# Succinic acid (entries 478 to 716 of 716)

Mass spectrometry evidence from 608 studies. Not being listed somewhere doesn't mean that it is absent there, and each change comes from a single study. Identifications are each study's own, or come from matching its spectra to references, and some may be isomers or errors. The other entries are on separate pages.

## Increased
- antimycin and myxothiazol (24 h) vs ethanol vehicle, in ScURA-expressing cells — human 143B osteosarcoma cells — 21-fold (n=3)
- MDI differentiation day 4 vs undifferentiated — mouse 3T3-L1 cells — 1.9-fold (n=3)
- dimethyl-α-KG vs none, Idh3b siRNA, day 7 of differentiation — mouse 3T3-L1 cells — 2.8-fold (n=3)
- 1 mM alpha-ketoglutarate vs vehicle (methyl acetate) — human 8988T pancreatic cancer cells — 6.1-fold (n=3)
- 1 mM dimethyl-alpha-ketoglutarate vs vehicle (methyl acetate) — human 8988T pancreatic cancer cells — 4.5-fold (n=3)
- glucose deprivation (24 h) vs untreated — human BIN-67 ovarian cancer cells — 2-fold (n=4)
- after exhaustive exercise vs at rest — dried blood spots of healthy adult women — 2-fold (n=55)
- after exhaustive exercise vs at rest — dried blood spots of healthy adult men — 2-fold (n=66)
- 120 min vs 0 min of insulin infusion, late fasting — blood plasma of fasting northern elephant seals — 1.6-fold (n=5)
- peak exercise vs rest in healthy controls — blood plasma of adults with or without scleroderma — 1.5-fold (n=37)
- peak exercise vs rest in scleroderma with pulmonary arterial hypertension — blood plasma of adults with or without scleroderma — 1.6-fold (n=18)
- BST204 100 mg/kg plus 5-FU vs 5-FU alone, in tumor-bearing mice — blood plasma of BALB/c mice — 2.2-fold (n=6)
- BST204 200 mg/kg plus 5-FU vs 5-FU alone, in tumor-bearing mice — blood plasma of BALB/c mice — 2.8-fold (n=6)
- immediately after 90-minute run vs before run — plasma of young adult volunteers — 3.2-fold (n=19)
- long-chain triglyceride ketogenic diet vs control diet — plasma of mice bearing A375 human melanoma xenografts — 1.9-fold (n=11)
- LCT-MCT ketogenic diet vs control diet — plasma of mice bearing WM3000 human melanoma xenografts — 3.5-fold (n=12)
- 8 Gy irradiation vs not irradiated, iron-loaded — blood plasma of mice — 1.8-fold (n=5)
- DCBI injury and hemorrhagic shock vs sham, 0 min after end of shock — plasma of male Yorkshire swine — 18-fold (n=5)
- DCBI injury and hemorrhagic shock vs sham, 120 min after end of shock — plasma of male Yorkshire swine — 2-fold (n=5)
- Zone 1 REBOA vs DCBI without REBOA, 120 min after end of shock — plasma of male Yorkshire swine — 2.7-fold (n=5)
- Zone 1 REBOA vs DCBI without REBOA, 240 min after end of shock — plasma of male Yorkshire swine — 2.7-fold (n=5)
- peak exercise vs rest — pulmonary artery plasma from adults with connective tissue disease and suspected or confirmed pulmonary arterial hypertension — 2.3-fold (n=61)
- recovery vs rest — pulmonary artery plasma from adults with connective tissue disease and suspected or confirmed pulmonary arterial hypertension — 2.3-fold (n=61)
- peak exercise vs rest — radial artery plasma from adults with connective tissue disease and suspected or confirmed pulmonary arterial hypertension — 2.4-fold (n=55)
- recovery vs rest — radial artery plasma from adults with connective tissue disease and suspected or confirmed pulmonary arterial hypertension — 2.4-fold (n=55)
- immediately after moderate-intensity exercise vs before exercise — blood plasma of untrained adult men in the moderate-intensity exercise arm — 2.1-fold (n=9)
- immediately after sprint-interval exercise vs before exercise — blood plasma of untrained adult men in the sprint-interval exercise arm — 2.7-fold (n=10)
- sepsis-induced indirect ARDS vs non-ARDS controls — serum of human adults — 1.7-fold (n=30)
- immediately after race walk vs before race walk — serum of male student race-walking athletes — 2.1-fold (n=19)
- low dose microplastics vs control — serum of female C57BL/6 mice — 2.5-fold (n=4)
- LPS (24 h) vs untreated, in wild type — mouse bone marrow-derived macrophages — 3.5-fold (n=5)
- LPS priming vs untreated — bone marrow-derived macrophages from wild-type mice — 2.1-fold (n=4)
- killed Citrobacter rodentium (4 h) vs untreated — bone marrow-derived macrophages from mice — 18-fold (n=4)
- killed Listeria innocua (4 h) vs untreated — bone marrow-derived macrophages from mice — 3.8-fold (n=4)
- killed Pseudomonas aeruginosa (4 h) vs untreated — bone marrow-derived macrophages from mice — 2.5-fold (n=4)
- LPS (100 ng/mL, 24 h) vs PBS, in Ripk3 knockout macrophages — bone marrow-derived macrophages from Ripk3 knockout mice, differentiated in culture with M-CSF — 3.4-fold (n=3)
- BPTES@MNT-coated titanium vs plain titanium — primary bone mesenchymal stem cells of young male rats cultured on titanium substrates — 1.6-fold (n=3)
- BPTES@MNT/PGA-coated titanium vs plain titanium — primary bone mesenchymal stem cells of young male rats cultured on titanium substrates — 1.6-fold (n=3)
- 5 uM TVB-2640 vs untreated — human BT-474 breast cancer cells — 12-fold (n=3)
- 5 uM TVB-3166 vs untreated — human BT-474 breast cancer cells — 9.6-fold (n=3)
- 5 uM TVB-2640 vs untreated — culture medium of human BT-474 breast cancer cells — 3.2-fold (n=3)
- 5 uM TVB-3166 vs untreated — culture medium of human BT-474 breast cancer cells — 2.3-fold (n=3)
- 200 nM GSK2194069 vs vehicle control — human BT-474 breast cancer cells — 3.7-fold (n=3)
- 500 nM GSK2194069 vs vehicle control — human BT-474 breast cancer cells — 9.2-fold (n=3)
- 500 nM GSK2194069 vs vehicle control — culture medium of human BT-474 breast cancer cells — 1.7-fold (n=3)
- 5 mM dimethylmalonate vs untreated — human BT-474 breast cancer cells (intracellular metabolites) — 16-fold (n=3)
- 40 uM Fasnall plus 5 mM dimethylmalonate vs 40 uM Fasnall alone — human BT-474 breast cancer cells (intracellular metabolites) — 41-fold (n=3)
- metronidazole vs placebo, both on high-fat diet — cecal contents of 129S6/SvEvTac mice — 3.2-fold (n=4)
- vancomycin vs placebo, both on high-fat diet — cecal contents of 129S6/SvEvTac mice — 2.8-fold (n=4)
- 24 h after C. difficile challenge vs before challenge — cecal content of cefoperazone-treated adult C57BL/6 mice — 5.6-fold (n=7)
- 30 h after C. difficile challenge vs before challenge — cecal content of cefoperazone-treated adult C57BL/6 mice — 6.4-fold (n=7)
- DSS colitis (1.5% DSS for 5 days) vs control — cecal contents of C57BL/6 mice — 21-fold (n=5)
- conventional microbiota vs germ-free — cecal contents of adult male Swiss Webster mice — 21-fold (n=3)
- simplified microbiota colonization vs germ-free — cecum content of 12-week-old mice — 63-fold (n=8)
- SPF microbiota colonization vs germ-free — cecum content of 12-week-old mice — 110-fold (n=7)
- 36 °C vs 22 °C ambient temperature for 7 days — cecal contents of mice — 1.6-fold (n=10)
- restraint stress (collected 45 min later) vs naive — caecal contents of adult male colonized germ-free C57BL/6J mice — 1.8-fold (n=7)
- fiber-rich vs fiber-free diet, both colonized with 14SM — cecal contents of BALB/c mice colonized with a 14-member synthetic human gut microbiota — 7.5-fold (n=4)
- 14SM colonization vs germ-free, both on fiber-free diet — cecal contents of BALB/c mice colonized with a 14-member synthetic human gut microbiota vs cecal contents of germ-free BALB/c mice — 150-fold (n=4)
- 14SM colonization vs germ-free, both on fiber-rich diet — cecal contents of BALB/c mice colonized with a 14-member synthetic human gut microbiota vs cecal contents of germ-free BALB/c mice — 1300-fold (n=4)
- post-stroke depression model vs sham operation — brain cortex of rats — 1.6-fold (n=6)
- intestinal epithelium-specific TIGAR knockout vs wild type, both with DSS — colon tissue of TIGAR-floxed mice — 2.7-fold (n=3)
- decapitation and cryopreservation vs focused microwave fixation — cortex of mice — 1.7-fold (n=3)
- LPM virulence-inducing medium (4 h) vs LB rich medium — Salmonella Typhimurium ATCC 14028 cells grown in Luria-Bertani medium — 2.6-fold (n=3)
- Bacteroides caecimuris culture vs uninoculated medium — culture supernatant of Bacteroides caecimuris grown anaerobically in modified BHI broth vs uninoculated modified BHI broth processed like culture supernatants — 13-fold (n=4)
- Limosilactobacillus reuteri culture vs uninoculated medium — culture supernatant of Lactobacillus reuteri grown anaerobically in modified BHI broth vs uninoculated modified BHI broth processed like culture supernatants — 1.6-fold (n=4)
- Enterococcus faecalis culture vs uninoculated medium — culture supernatant of Enterococcus faecalis grown anaerobically in modified BHI broth vs uninoculated modified BHI broth processed like culture supernatants — 1.8-fold (n=4)
- Muribaculum intestinale culture vs uninoculated medium — culture supernatant of Muribaculum intestinale grown anaerobically in modified BHI broth vs uninoculated modified BHI broth processed like culture supernatants — 5.6-fold (n=4); this study has 3 more such comparisons
- 4 h methionine removal vs 0 h (methionine-supplemented) — met6 knockout Saccharomyces cerevisiae CEN.PK cells — 2.1-fold (n=3)
- 15 h methionine removal vs 0 h (methionine-supplemented) — met6 knockout Saccharomyces cerevisiae CEN.PK cells — 2.4-fold (n=3)
- Ift88 knockout vs Ift88 rescue — mouse Ift88-null kidney cells — 2.4-fold (n=6)
- glutamine-free medium with alpha-ketoglutarate vs regular medium with glutamine — culture medium of human DIPG IV H3K27M glioma cells — 24-fold (n=3)
- glutamine-free medium with alpha-ketoglutarate vs regular medium with glutamine — culture medium of human DIPG XVII H3K27M glioma cells — 5.8-fold (n=3)
- PP2Cm conditional knockout vs control — L4-L5 dorsal root ganglia of adult mice injected with AAV9-Pirt — 1.6-fold (n=6)
- decapitation and cryopreservation vs focused microwave fixation — dorsal vagal complex of mice — 3.3-fold (n=3)
- Babesia divergens infection vs uninfected — culture supernatant of human A+ erythrocyte cultures — 4.1-fold (n=5)
- Bacteroides acidifaciens colonization vs germ-free — feces of germ-free C57BL/6 mice — 14-fold (n=4)
- Escherichia coli colonization vs germ-free — feces of germ-free C57BL/6 mice — 2.9-fold (n=3)
- clindamycin with synbiotic (end of 21-day treatment) vs baseline — feces of healthy adult domestic shorthair research cats — 9.6-fold (n=7)
- colorectal cancer vs healthy control — extracellular vesicles isolated from stool of adults — 3.6-fold (n=36)
- exclusive enteral nutrition diet vs omnivore diet — stool of healthy adult volunteers — 2.7-fold (n=10)
- conventional microbiota vs germ-free — feces of adult male Swiss Webster mice — 11-fold (n=3)
- chronic 10% CCl4 vs olive oil control — feces of mice — 9.8-fold (n=6)
- 14 months vs 6 months of age — feces of children — 3.6-fold (n=192)
- high-cellulose purified diet vs low-fiber purified diet, both with anti-PD-1 — feces of female C57BL/6J mice bearing subcutaneous tumors — 6.3-fold (n=6)
- high-cellulose purified diet with 1.9% inulin vs low-fiber purified diet, both with anti-PD-1 — feces of female C57BL/6J mice bearing subcutaneous tumors — 12-fold (n=6)
- high-cellulose purified diet with 8% inulin vs low-fiber purified diet, both with anti-PD-1 — feces of female C57BL/6J mice bearing subcutaneous tumors — 90-fold (n=6)
- Altered Schaedler Flora colonization vs germ-free — feces of adult C57BL/6 mice — 3.6-fold (n=7)
- specific-pathogen-free microbiota vs germ-free — feces of adult C57BL/6 mice — 5-fold (n=6)
- mdx vs C57BL10 control, both after exhaustive exercise — gastrocnemius muscle of adult male mdx mice vs gastrocnemius muscle of adult male C57BL10 mice — 2.3-fold (n=5)
- ischemia-reperfusion injury vs no injury, in sedentary rats — hearts of Sprague-Dawley rats, ex vivo perfused — 2.3-fold (n=10)
- SDHB knockout vs wild type — human HEK293T cells — 89-fold (n=6)
- UQCRC1 knockout vs wild type — human HEK293T cells — 20-fold (n=6)
- nicotine plus oral contraceptives vs nicotine alone — hippocampus of adult female Sprague-Dawley rats — 1.6-fold (n=8)
- decapitation and cryopreservation vs focused microwave fixation — hippocampus of mice — 2.7-fold (n=3)
- Dars2 knockout vs control, both Dars2 fl/fl mice given tamoxifen — intestinal epithelial cells from the proximal small intestine of adult Dars2 fl/fl mice — 12-fold (n=8)
- GF109203X (5 µM, 6 days) vs vehicle, both in 100 nM folic acid — human K562 cells — 1.6-fold (n=4)
- warm ischaemia (10-60 min) after resection vs intraoperative in vivo sampling — human adjacent normal kidney tissue from patients with clear cell renal cell carcinoma — 3.5-fold (n=5)
- Fh1 knockout vs Fh1 floxed, both with Cas9 only — Fh1 floxed mouse kidney epithelial cells expressing Cas9 — 5.2-fold (n=3)
- Cochliobolus heterostrophus inoculation vs mock, both after heat stress and return to 28°C — leaves of 14-day-old maize plants — 3.4-fold (n=4)
- beta-thalassemia model vs wild type — liver of aged mice vs liver of aged C57BL/6 mice — 4-fold (n=9)
- engulfing vs non-engulfing macrophages after 4 h with necrotic Jurkat cells — mouse macrophages cultured with necrotic Jurkat cells — 2-fold (n=3)
- BCS vs vehicle — human NALM6 leukemia cells — 2-fold (n=3)
- BCS copper chelation (6-8 days) vs vehicle — human NALM6 B-cell acute lymphoblastic leukemia cells — 3-fold (n=3)
- Babesia divergens infection vs uninfected — human A+ erythrocyte cultures (pellets) — 2.4-fold (n=4)
- soaked 5 h vs control (unsoaked) seeds — seeds of cowpea (Vigna unguiculata) — 3.7-fold (n=3)
- 35 °C vs 25 °C germination, both dark and 80% water — seeds of cowpea (Vigna unguiculata) — 1.6-fold (n=3)
- early imbibition at 25°C (12 h) vs dry seeds — seeds of Lens culinaris cv. Anicia — 1.9-fold (n=3)
- early imbibition at 30°C (8 h) vs dry seeds — seeds of Lens culinaris cv. Anicia — 1.5-fold (n=3)
- BCS vs vehicle — human SEM leukemia cells — 5.2-fold (n=3)
- SLC31A1 knockout vs control intergenic sgRNA, both expressing RFP — human SEM leukemia cells expressing RFP — 1.7-fold (n=3)
- 50 uM BCS for 14 days vs vehicle, in RFP-expressing cells — human SEM leukemia cells expressing RFP — 2.9-fold (n=3)
- BCS vs vehicle — human SEM leukemia cells — 3.2-fold (n=3)
- SLC31A1 knockout vs control sgRNA, both vehicle — human SEM leukemia cells expressing Cas9 and an SLC31A1-targeting sgRNA vs human SEM leukemia cells expressing Cas9 and a control intergenic sgRNA — 1.6-fold (n=3)
- nitrogen deficiency vs nitrogen sufficient, both well watered — shoots of Arabidopsis thaliana accession Col-0 — 1.9-fold (n=6)
- combined drought and nitrogen deficiency vs well watered nitrogen sufficient — shoots of Arabidopsis thaliana accession Col-0 — 1.7-fold (n=8)
- nitrogen deficiency vs nitrogen sufficient, both well watered — shoots of Arabidopsis thaliana accession Bur-0 — 2.6-fold (n=7)
- combined drought and nitrogen deficiency vs well watered nitrogen sufficient — shoots of Arabidopsis thaliana accession Bur-0 — 2.4-fold (n=7); this study has 2 more such comparisons
- rewatering for 15 days after drought vs well-watered control — shoots of six-month-old potted Haloxylon salicornicum seedlings — 3.6-fold (n=4)
- 20 min vs 0 min incubation, ethanol only — extramitochondrial buffer of isolated skeletal muscle mitochondria from C57BL/6J mice — 2.8-fold (n=7)
- BST204 200 mg/kg plus 5-FU vs 5-FU alone, in tumor-bearing mice — skeletal muscle of BALB/c mice — 1.8-fold (n=6)
- Berkeley sickle cell disease model vs wild type — spleen of aged C57BL/6 mice — 1.9-fold (n=8)
- E8I-Cre ATF4 transgene expression vs no-Cre control — CD3/CD28-activated OT-1 T cells from mouse splenocytes — 1.7-fold (n=4)
- cows with metritis vs matched cows without metritis, on the day of metritis diagnosis — uterine fluid of Holstein dairy cows — 7.4-fold (n=52)
- 31-day-old vs 5-day-old females — whole adult Drosophila melanogaster flies — 2-fold (n=3)

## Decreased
- ranolazine vs no ranolazine in vemurafenib-resistant cells — human A375 melanoma cells — 1.7-fold (n=4)
- glutamine deprivation (24 h) vs untreated — human BIN-67 ovarian cancer cells — 2.4-fold (n=4)
- 60 min vs 0 min after glucose tolerance test without GLP-1, late fasting — blood plasma of fasting northern elephant seals — 1.6-fold (n=5)
- bacitracin and streptomycin vs no antibiotics, both on normal diet — blood plasma of rats — 1.6-fold (n=6)
- bacitracin and streptomycin vs no antibiotics, both on fructose diet — blood plasma of rats — 1.6-fold (n=5)
- 5-FU vs untreated, in tumor-bearing mice — blood plasma of BALB/c mice — 3.9-fold (n=6)
- continuous isoflurane anesthesia vs cervical dislocation — serum of adult male C57BL/6J mice — 29-fold (n=7)
- ketamine anesthesia vs cervical dislocation — serum of adult male C57BL/6J mice — 6.6-fold (n=7)
- pentobarbital anesthesia vs cervical dislocation — serum of adult male C57BL/6J mice — 13-fold (n=7)
- chronic Toxoplasma gondii infection (7 weeks) vs uninfected — serum of adult male C57BL/6 mice — 1.7-fold (n=8)
- cecal ligation and puncture vs sham surgery, both gavaged with 12C-serine — serum of adult mice after cecal ligation and puncture vs serum of adult mice after sham surgery — 6-fold (n=4)
- STZ plus high-fat diet (STAM) vs control at 10 weeks of age — serum of male C57BL/6 STAM-model mice at 10 weeks of age — 1.7-fold (n=5)
- cholelithiasis with Liver Qi Stagnation syndrome vs healthy — serum of adults with cholelithiasis vs serum of adults — 1.5-fold (n=30)
- cachectic vs non-cachectic C26 tumor, both on isocaloric feeding — serum of adult male CD2F1 mice bearing C26 colon carcinoma tumors — 1.8-fold (n=10)
- 0.05 µM rotenone vs untreated (24 h) — human BT-474 breast cancer cells — 17-fold (n=3)
- 0.1 µM rotenone vs untreated (24 h) — human BT-474 breast cancer cells — 21-fold (n=3)
- 1 µM rotenone vs untreated (24 h) — human BT-474 breast cancer cells — 23-fold (n=3)
- 2 µM rotenone vs untreated (24 h) — human BT-474 breast cancer cells — 25-fold (n=3); this study has 3 more such comparisons
- 1 µM Fasnall vs vehicle — human BT-474 breast cancer cells — 1.8-fold (n=3)
- 5 µM Fasnall vs vehicle — human BT-474 breast cancer cells — 16-fold (n=3)
- 10 µM Fasnall vs vehicle — human BT-474 breast cancer cells — 18-fold (n=3)
- 20 µM Fasnall vs vehicle — human BT-474 breast cancer cells — 21-fold (n=3)
- 40 µM Fasnall vs vehicle — human BT-474 breast cancer cells — 15-fold (n=3)
- 5 uM Fasnall vs untreated — human BT-474 breast cancer cells (intracellular metabolites) — 10-fold (n=3)
- 40 uM Fasnall vs untreated — human BT-474 breast cancer cells (intracellular metabolites) — 12-fold (n=3)
- streptomycin treatment vs untreated — cecal contents of adult C57BL/6 mice — 6.5-fold (n=4)
- vancomycin vs placebo, both on high-fat diet — cecal contents of 129S1/SvImJ mice — 6-fold (n=4)
- vancomycin vs placebo, both on high-fat diet — cecal contents of C57BL/6J mice — 7.4-fold (n=4)
- wild-type C. difficile R20291 infection vs uninfected — cecal contents of gnotobiotic Swiss Webster mice colonized with B. thetaiotaomicron, C. sporogenes and E. coli — 7.3-fold (n=4)
- toxin-deficient C. difficile R20291 infection vs uninfected — cecal contents of gnotobiotic Swiss Webster mice colonized with B. thetaiotaomicron, C. sporogenes and E. coli — 3.8-fold (n=4)
- 129S1 vs C57BL/6J — cecal contents of male 129S1 mice fed a high-fat diet vs cecal contents of male C57BL/6J mice fed a high-fat diet — 2.3-fold (n=6)
- amoxicillin vs vehicle — luminal contents of the colon of C57BL/6 mice — 3.4-fold (n=5)
- LPM 20 h vs LPM 4 h — Salmonella Typhimurium ATCC 14028 cells grown in Luria-Bertani medium — 2.7-fold (n=3)
- RBP42 knockdown (2 days) vs wild type — bloodstream-form Trypanosoma brucei brucei RBP42Ty1 conditional knockdown cells — 1.9-fold (n=4)
- rapamycin vs DMSO, wild-type — Saccharomyces cerevisiae cells grown in YPAD medium — 10-fold (n=4)
- rapamycin vs DMSO, gem1 knockout — Saccharomyces cerevisiae cells grown in YPAD medium — 2.9-fold (n=4)
- gem1 knockout vs wild-type, both DMSO — Saccharomyces cerevisiae cells grown in YPAD medium — 3.7-fold (n=4)
- GSH1 deletion vs wild type — Saccharomyces cerevisiae cells grown in synthetic complete medium — 9.5-fold (n=5)
- Flavonifractor plautii culture vs uninoculated medium — culture supernatant of Flavonifractor plautii grown anaerobically in modified BHI broth vs uninoculated modified BHI broth processed like culture supernatants — 3.6-fold (n=4)
- Enterocloster clostridioformis culture vs uninoculated medium — culture supernatant of Enterocloster clostridioformis grown anaerobically in modified BHI broth vs uninoculated modified BHI broth processed like culture supernatants — 2.7-fold (n=4)
- 0.15 mM MnCl2 vs untreated — Bacillus subtilis mneP mneS mutant cells grown in LB — 1.6-fold (n=3)
- 0.15 mM MnCl2 vs untreated — Bacillus subtilis yqgC sodA double mutant cells grown in LB — 1.8-fold (n=3)
- 0.15 mM MnCl2 for 60 min vs untreated, mneP mneS deletion — Bacillus subtilis CU1065 cells grown in LB — 2.2-fold (n=3)
- 0.15 mM MnCl2 for 60 min vs untreated, yqgC sodA deletion — Bacillus subtilis CU1065 cells grown in LB — 3-fold (n=3)
- high-dose P-SSP7 infection vs no virus, 24 h — non-axenic Prochlorococcus MED4 cultures with associated heterotrophic bacteria — quantified only in Control 24 h (n=3)
- glutamine-free medium vs regular medium — mitochondrial fraction of patient-derived H3K27M diffuse intrinsic pontine glioma cells — 2.9-fold (n=6)
- glutamine-free medium vs regular medium — nuclear fraction of patient-derived H3K27M diffuse intrinsic pontine glioma cells — 3.9-fold (n=6)
- glutamine-free medium vs regular medium with glutamine — human DIPG IV H3K27M glioma cells — 3.6-fold (n=3)
- glutamine-free medium vs regular medium with glutamine — culture medium of human DIPG IV H3K27M glioma cells — 2-fold (n=3)
- glutamine-free medium vs regular medium with glutamine — culture medium of human DIPG XVII H3K27M glioma cells — 2.7-fold (n=3)
- amoxicillin vs vehicle — luminal contents of the distal small intestine of C57BL/6 mice — 5.1-fold (n=6)
- continuous isoflurane anesthesia vs cervical dislocation — epididymal white adipose tissue of adult male C57BL/6J mice — 2.3-fold (n=8)
- pentobarbital anesthesia vs cervical dislocation — epididymal white adipose tissue of adult male C57BL/6J mice — 2.2-fold (n=8)
- clindamycin with placebo (days 26-28) vs baseline — feces of healthy adult domestic shorthair cats — 3.2-fold (n=8)
- 6 months vs 2.5 months of age — feces of children — 4.8-fold (n=192)
- ketogenic diet vs standard diet — feces of AOM/DSS-treated C57BL/6 mice with a humanized gut microbiome — 9.5-fold (n=8)
- 7 days hindlimb immobilization vs control — gastrocnemius muscle of 11-week-old male C57BL/6J mice — 1.8-fold (n=4)
- continuous isoflurane anesthesia vs cervical dislocation — heart of adult male C57BL/6J mice — 8.4-fold (n=8)
- ketamine anesthesia vs cervical dislocation — heart of adult male C57BL/6J mice — 2.6-fold (n=8)
- pentobarbital anesthesia vs cervical dislocation — heart of adult male C57BL/6J mice — 9.8-fold (n=8)
- 10 Gy irradiation vs no irradiation, both saline-infused — heart of adult mice — 4-fold (n=4)
- 10 Gy irradiation vs no irradiation, both iron-infused — heart of adult mice — 3.1-fold (n=5)
- CHCHD10 S55L mutant vs wild type at 225 days — heart tissue of mice — 1.5-fold (n=5)
- R92W-TnT hypertrophic cardiomyopathy mutant vs control — heart tissue of mice from the R92W-TnT hypertrophic cardiomyopathy model line — 3.1-fold (n=8)
- Rev-erbα/β cardiomyocyte knockout vs wild type, both on chow diet — heart ventricle of male mice — 2.5-fold (n=3)
- Rev-erbα/β cardiomyocyte knockout vs wild type, both on high-fat high-sucrose diet — heart ventricle of male mice — 4.5-fold (n=3)
- IDH1 R132H vs empty vector, both with DMSO — human HOG oligodendroglioma cells expressing IDH1 R132H vs human HOG oligodendroglioma cells expressing empty vector — 1.6-fold (n=8)
- 6Pgd knockdown vs empty vector control — J774A.1 mouse macrophage cells — 1.7-fold (n=5)
- 100 nM folic acid vs 2,000 nM folic acid (6 days) — human K562 cells cultured in RPMI — 2-fold (n=4)
- 100 nM folic acid vs 2000 nM folic acid — human K562 cells — 1.8-fold (n=3)
- SHIN1 (1.25 uM, 48 h) vs vehicle, both in 2000 nM folic acid — human K562 cells — 2.1-fold (n=3)
- 100 nM vs 2000 nM folic acid for 6 days, both with vehicle — human K562 cells — 1.7-fold (n=4)
- ndufs2-/- vs wild type — whole 7-day-old zebrafish larvae — 2.1-fold (n=3)
- Pieris brassicae caterpillar herbivory vs no herbivory — leaves of 4-week-old Brassica nigra plants — 1.6-fold (n=10)
- streptozotocin-induced diabetes vs non-diabetic, both on normal control diet — liver of adult male C57BL/6J mice fasted 16 h and then fed a liquid diet — 3.5-fold (n=8)
- continuous isoflurane anesthesia vs cervical dislocation — liver of adult male C57BL/6J mice — 3.3-fold (n=8)
- ketamine anesthesia vs cervical dislocation — liver of adult male C57BL/6J mice — 1.8-fold (n=8)
- pentobarbital anesthesia vs cervical dislocation — liver of adult male C57BL/6J mice — 3.9-fold (n=8)
- involution day 6 vs lactation day 10 — liver of female rats — 1.7-fold (n=5)
- involution day 8 vs lactation day 10 — liver of female rats — 1.5-fold (n=5)
- antimicrobials vs untreated control — liver of adult zebrafish — 2.5-fold (n=8)
- PIK3CA E545K mutant vs wild type — human MCF7 breast cancer cells with PIK3CA — 2.1-fold (n=5)
- hSPAR overexpression vs empty vector — human MDA-MB-231 breast cancer cells — 9.3-fold (n=3)
- hSPAR-C overexpression vs empty vector — human MDA-MB-231 breast cancer cells — 7.8-fold (n=3)
- homocysteine medium (24 h) vs methionine medium — human MDA-MB-468 breast cancer cells — 2.1-fold (n=4)
- homocysteine medium (48 h) vs methionine medium — human MDA-MB-468 breast cancer cells — 2.7-fold (n=4)
- 100 nM folic acid for 8 days vs 2,000 nM folic acid — mouse erythroleukemia (MEL) cells in culture — 1.6-fold (n=3)
- BCS plus copper chloride vs BCS alone — human NALM6 leukemia cells — 1.6-fold (n=3)
- 11 Gy irradiation vs not irradiated, after saline infusion — red blood cells of mice — 1.6-fold (n=4)
- bilirubin (41 µM, 12 h) vs DMSO, infected cells — human red blood cells cultured in vitro — 2.1-fold (n=5)
- BCS vs vehicle — human REH leukemia cells — 1.6-fold (n=3)
- zinc sulfate (300 µmol/L, 1 week) vs untreated — roots of hydroponically grown Amaranthus caudatus plants — 1.5-fold (n=3)
- BCS with CuCl2 rescue vs BCS alone — human SEM leukemia cells — 4.9-fold (n=3)
- AOX overexpression vs RFP, both treated with 50 uM BCS — human SEM leukemia cells overexpressing AOX vs human SEM leukemia cells expressing RFP — 2.8-fold (n=3)
- day 3 vs day 0 of adipogenic differentiation — human SGBS cells during adipogenic differentiation — 5.8-fold (n=6)
- day 6 vs day 0 of adipogenic differentiation — human SGBS cells during adipogenic differentiation — 4.3-fold (n=6)
- day 9 vs day 0 of adipogenic differentiation — human SGBS cells during adipogenic differentiation — 6.5-fold (n=6)
- day 12 vs day 0 of adipogenic differentiation — human SGBS cells during adipogenic differentiation — 7.8-fold (n=6)
- continuous isoflurane anesthesia vs cervical dislocation — gastrocnemius skeletal muscle of adult male C57BL/6J mice — 5.5-fold (n=8)
- ketamine anesthesia vs cervical dislocation — gastrocnemius skeletal muscle of adult male C57BL/6J mice — 4.9-fold (n=8)
- pentobarbital anesthesia vs cervical dislocation — gastrocnemius skeletal muscle of adult male C57BL/6J mice — 5.1-fold (n=8)
- 5-FU vs untreated, in tumor-bearing mice — skeletal muscle of BALB/c mice — 2-fold (n=6)
- streptomycin treatment vs untreated — lower small intestine contents of adult C57BL/6 mice — 41-fold (n=4)
- 8 Gy irradiation vs not irradiated, both saline-infused — spleen of mice — 2.2-fold (n=4)
- 11 Gy irradiation vs not irradiated, both saline-infused — spleen of mice — 3.6-fold (n=4)
- 11 Gy irradiation vs not irradiated, both iron-infused — spleen of mice — 6.1-fold (n=5)
- sodium fluoroacetate (500 µM, 3 d) vs solvent control — Toxoplasma gondii tachyzoites grown in human myotube cultures and filter-purified — 2.4-fold (n=3)
- g6pdi vs DMSO — whole stage 41-43 Xenopus tropicalis tadpoles — 1.5-fold (n=3)

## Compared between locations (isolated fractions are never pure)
- galea vs brain, day 3 post-infection — Mus musculus tissue homogenate supernatant — 2-fold higher (n=5)
- kidney vs heart interstitial fluid — Mus musculus interstitial fluid — 5-fold lower (n=8)
- leaf vs acorn — Quercus ilex — 2.6-fold higher (n=3)
- liver vs heart interstitial fluid — Mus musculus interstitial fluid — 15-fold lower (n=8)
- lung vs heart — Mus musculus — 10-fold lower (n=7)
- lung vs heart interstitial fluid — Mus musculus interstitial fluid — 2.9-fold lower (n=8)